# DCK (Deoxycytidine kinase) in Chlorocebus sabaeus

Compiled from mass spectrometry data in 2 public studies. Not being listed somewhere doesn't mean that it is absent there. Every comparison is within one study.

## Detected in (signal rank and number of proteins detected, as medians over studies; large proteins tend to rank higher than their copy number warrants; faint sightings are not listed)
  COS-7 cells: no. 2700 of 7900 (1 study)
  Vero E6 cells (Chlorocebus sabaeus with Severe acute respiratory syndrome coronavirus 2): no. 3600 of 6100 (1 study)
  Vero E6 cells: no. 3700 of 6100 (1 study)